Homo sapiens CPE, Carboxypeptidase E [P16870] (entries 1 to 175 of 351)

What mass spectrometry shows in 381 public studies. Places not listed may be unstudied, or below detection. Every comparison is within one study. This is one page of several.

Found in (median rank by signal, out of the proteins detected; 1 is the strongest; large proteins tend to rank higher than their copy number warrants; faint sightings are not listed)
• TT cells; #30 of 8100 (1 study)
• semen; #16 of 1300 (2 studies, 13 to 18)
• pancreatic β-like cell spheroids; #23 of 2400 (1 study)
• seminal plasma; #11 of 460 (2 studies, 10 to 12)
• pancreatic islets; #41 of 4700 (3 studies, 23 to 2200)
• pancreatic neuroendocrine neoplasm; #68 of 7000 (1 study)
• sweat; #26 of 920 (2 studies, 24 to 28)
• Merkel cell carcinoma xenograft tumor (Homo sapiens with Mus musculus); #120 of 11000 (1 study)
• stem cell-derived islets; #92 of 4700 (1 study)
• pheochromocytoma cells; #150 of 3600 (1 study)
• aqueous humor; #69 of 700 (7 studies, 48 to 120)
• vitreous humor; #80 of 600 (4 studies, 43 to 110)
• PeTa cells; #240 of 3700 (1 study)
• paraganglioma; #230 of 3500 (1 study)
• cerebrospinal fluid; #100 of 720 (31 studies, middle half 84 to 130)
• craniopharyngioma; #240 of 3600 (1 study)
• WaGa cells (Homo sapiens with Merkel cell polyomavirus); #320 of 4200 (1 study)
• exocrine pancreas parenchyma; #250 of 2500 (1 study)
• adrenal medulla; #250 of 2400 (1 study)
• prostate; #290 of 2500 (4 studies, 170 to 920)
• sperm; #300 of 2600 (9 studies, middle half 180 to 1100)
• sputum; #280 of 1800 (3 studies, 230 to 300)
• MKL-1 cells (Homo sapiens with Merkel cell polyomavirus); #450 of 3900 (1 study)
• skin epidermis; #120 of 240 (1 study)
• hippocampal graft (Homo sapiens with Mus musculus); #730 of 7600 (1 study)
• KCNR cells; #820 of 8700 (1 study)
• medulloblastoma tumor; #830 of 8300 (1 study)
• urine; #340 of 1100 (11 studies, middle half 240 to 390)
• substantia nigra; #600 of 3200 (4 studies, 360 to 1800)
• iPSC-derived neurons; #920 of 6900 (5 studies, 540 to 4100)
• hippocampus; #720 of 4100 (4 studies, 700 to 1100)
• saliva; #330 of 790 (9 studies, middle half 260 to 370)
• premotor cortex; #730 of 3700 (1 study)
• medulloblastoma; #1100 of 7700 (2 studies, 800 to 1400)
• induced neurons; #960 of 5900 (5 studies, 130 to 1300)
• uterine fluid; #660 of 2400 (1 study)
• pancreatic tumor; #1300 of 7600 (3 studies, 1200 to 1600)
• midbrain organoids; #970 of 4400 (2 studies, 680 to 1300)
• prostate cancer organoids; #1300 of 7100 (1 study)
• perirhinal cortex; #1100 of 4900 (1 study)
• iPSC-derived midbrain dopaminergic neurons; #1300 of 6800 (2 studies, 310 to 2200)
• cerebral cortex; #1100 of 5500 (5 studies, 1000 to 1400)
• prefrontal cortex; #1100 of 5100 (2 studies)
• iPSC-derived neural cells; #1500 of 8300 (1 study)
• pancreatic stroma; #720 of 2000 (1 study)
• cortical organoids; #1100 of 4900 (4 studies, 1000 to 1300)
• saliva (microbial community with Homo sapiens); #580 of 1200 (2 studies, 440 to 710)
• entorhinal cortex; #1200 of 4800 (1 study)
• amygdala; #720 of 1700 (1 study)
• CA1 region of hippocampus; #1300 of 5300 (1 study)
• dentate gyrus; #1200 of 4900 (1 study)
• temporal cortex; #1300 of 4800 (2 studies, 1200 to 1300)
• frontal cortex; #1200 of 3700 (5 studies, 630 to 2100)
• iPSC-derived neuronal cells; #1700 of 7600 (1 study)
• cerebellum; #1200 of 3700 (5 studies, 710 to 2700)
• dorsolateral prefrontal cortex; #1000 of 2800 (1 study)
• pancreas; #1200 of 3600 (6 studies, 420 to 3800)
• temporal lobe; #1200 of 3800 (1 study)
• iPSC-derived dopaminergic neurons; #1900 of 8800 (1 study)
• temporal artery; #1300 of 4200 (1 study)
• brain; #1400 of 4500 (4 studies, 1300 to 2500)
• COR-L24 cells; #2000 of 8500 (1 study)
• cerebellar cortex; #830 of 1500 (1 study)
• NCI-H660 cells; #2100 of 9500 (1 study)
• motor cortex; #1200 of 3000 (1 study)
• kidney organoids; #1500 of 4200 (1 study)
• glioblastoma tumor; #1300 of 3100 (1 study)
• pluripotent stem cell-derived neurons; #1500 of 4100 (1 study)
• stratum corneum; #1400 of 3500 (1 study)
• thyroid; #1100 of 2100 (2 studies, 1000 to 1100)
• amniotic fluid; #1000 of 1700 (2 studies, 870 to 1200)
• LP-1 cells; #2200 of 8100 (1 study)
• parietal cortex; #1500 of 3700 (1 study)
• cerebral organoids; #1900 of 5700 (8 studies, middle half 1700 to 2600)
• pancreatic duct-like organoids; #1700 of 4200 (1 study)
• occipital artery; #1700 of 4200 (1 study)
• occipital cortex; #1600 of 3800 (1 study)
• choroid plexus organoids; #2100 of 6300 (1 study)
• NBL-S cells; #1700 of 3900 (1 study)
• 22Rv1 cells; #2000 of 5400 (4 studies, 1500 to 3600)
• olfactory bulb; #1500 of 3000 (2 studies, 940 to 2100)
• seminal vesicle; #1200 of 1800 (1 study)
• cortical neurons; #1300 of 2200 (1 study)
• white matter; #2000 of 5200 (2 studies, 1500 to 2500)
• MAST109 cells; #2600 of 8700 (1 study)
• glioblastoma; #2200 of 6400 (3 studies, 1200 to 6500)
• bronchoalveolar lavage fluid; #1200 of 2000 (1 study)
• SH-SY5Y cells; #2600 of 8700 (7 studies, 1900 to 6500)
• iPSC-derived cortical neurons; #2100 of 5500 (2 studies, 670 to 3500)
• brainstem; #1800 of 4000 (1 study)
• microglia; #2500 of 7200 (1 study)
• neurons; #2200 of 5800 (1 study)
• meninges; #1500 of 2400 (1 study)
• medulla oblongata; #1600 of 2900 (1 study)
• thyroid gland; #1900 of 4100 (2 studies, 1800 to 2100)
• colon; #2000 of 4400 (3 studies, 1900 to 3000)
• telencephalic organoids; #2300 of 5900 (1 study)
• Purkinje cells; #1800 of 3400 (1 study)
• high-grade glioma; #2100 of 4600 (1 study)
• Mast97 cells; #2900 of 8700 (1 study)
• double-positive cells; #2500 of 5800 (1 study)
• adrenal gland; #2600 of 6300 (1 study)
• exocrine pancreas; #2900 of 6700 (1 study)
• RERF-LC-KJ cells; #2000 of 3300 (1 study)
• KGN cells; #2300 of 4100 (1 study)
• iPSC-derived astrocytes; #2900 of 6000 (2 studies, 1800 to 4000)
• middle temporal gyrus; #2100 of 3200 (1 study)
• intracellular in epithelial cells (Pseudomonas aeruginosa with Homo sapiens); #2500 of 4200 (1 study)
• thoracic aorta; #3200 of 6800 (1 study)
• lung; #4000 of 9800 (2 studies, 1800 to 6100)
• HepG2 cells; #3500 of 6700 (17 studies, middle half 2100 to 4200)
• SK-N-BE(2) cells; #3200 of 5600 (1 study)
• differentiated neural progenitor cells; #3300 of 5900 (1 study)
• retinal pigment epithelium; #3700 of 7100 (1 study)
• colorectal tumor; #4400 of 10000 (1 study)
• induced hepatocytes; #3400 of 5900 (1 study)
• embryoid bodies; #4200 of 9000 (1 study)
• transplanted colon organoids; #3000 of 4700 (1 study)
• NCI-H1568 cells; #3800 of 7200 (1 study)
• MFM223 and MDA-MB-231 cells; #3800 of 6900 (1 study)
• neural progenitor cells; #3800 of 6700 (2 studies, 3600 to 4100)
• prostate cancer cells; #4700 of 9600 (1 study)
• colon organoids; #4200 of 7500 (1 study)
• pleura; #3700 of 5500 (1 study)
• MDA-MB-231 cells; #4200 of 7000 (2 studies, 2700 to 5600)
• MCF7 and T47D cells; #4400 of 7400 (1 study)
• germinal vesicle oocytes; #4000 of 6000 (1 study)
• dermal fibroblasts; #4000 of 5700 (1 study)
• foreskin fibroblasts; #5000 of 9000 (1 study)
• VL-17A cells; #4100 of 6100 (1 study)
• HEK293T cells; #4300 of 6300 (1 study)
• HEK293 cells; #4600 of 7300 (8 studies, middle half 4000 to 5100)
• embryonic stem cells; #5200 of 9000 (1 study)
• D283 Med cells; #5600 of 9600 (1 study)
• metastatic pancreatic ductal adenocarcinoma tumor; #4900 of 7000 (1 study)
• iPSC-derived astrocytes (Homo sapiens with JC polyomavirus); #5100 of 7600 (1 study)
• articular chondrocytes; #5000 of 7200 (1 study)
• NB1 cells; #5500 of 8300 (2 studies, 4600 to 6300)
• lentoid bodies; #5900 of 8700 (1 study)

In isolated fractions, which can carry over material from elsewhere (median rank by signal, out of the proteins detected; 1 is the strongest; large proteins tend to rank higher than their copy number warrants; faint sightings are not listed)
• HCC4018 cells, culture medium; #4 of 1500 (1 study)
• Kelly cells, culture medium; #5 of 690 (1 study)
• NB-19 cells, culture medium; #6 of 750 (1 study)
• HEK293 cells, culture medium; #15 of 1900 (2 studies)
• NCI-H2081 cells, culture medium; #16 of 1400 (1 study)
• pancreatic cancer cells, culture medium; #20 of 1300 (1 study)
• pancreatic cancer stem cells, culture medium; #22 of 1400 (1 study)
• HEK293T cells, culture medium; #27 of 1600 (1 study)
• keratinocytes, culture medium; #42 of 1200 (1 study)
• iPSC-derived cardiomyocytes, culture medium; #55 of 1500 (1 study)
• iPSC-derived astrocytes, culture medium; #100 of 3100 (1 study)
• cerebrospinal fluid, extracellular vesicles; #64 of 1300 (1 study)
• HepG2 cells, culture medium; #71 of 1100 (1 study)
• HBEC34-KT cells, culture medium; #160 of 5000 (1 study)
• vitreous humor, depleted of abundant proteins; #36 of 210 (1 study)
• HCC4006 cells, culture medium; #74 of 850 (1 study)
• H1975 cells, culture medium; #84 of 920 (2 studies, 54 to 120)
• HCT116 cells, culture medium; #150 of 2400 (2 studies, 140 to 150)
• LNCaP cells, extracellular vesicles; #190 of 3800 (1 study)
• cerebrospinal fluid, bead-enriched fraction; #96 of 880 (1 study)
• articular cartilage explants, culture medium; #71 of 460 (1 study)
• LN-18 cells, culture medium; #78 of 510 (1 study)
• seminal plasma, extracellular vesicles; #170 of 2200 (1 study)
• HUVEC, culture medium; #230 of 3100 (1 study)
• H2228 cells, culture medium; #150 of 1300 (1 study)
• H3255 cells, culture medium; #130 of 840 (1 study)
• HCC4011 cells, culture medium; #130 of 850 (1 study)
• aqueous humor, depleted of abundant proteins; #110 of 530 (1 study)
• cerebral organoids, extracellular vesicles; #170 of 1300 (1 study)
• pancreatic ductal adenocarcinoma cells, secretome; #300 of 3100 (1 study)
• pancreatic stellate cells, culture medium; #180 of 1100 (1 study)
• adipocytes, culture medium; #220 of 1600 (1 study)
• HPDE cells, culture medium; #250 of 2000 (1 study)
• cerebrospinal fluid, depleted of abundant proteins; #160 of 750 (3 studies, 48 to 170)
• fibroblasts, culture medium; #120 of 400 (1 study)
• N/TERT keratinocytes, culture medium; #160 of 740 (1 study)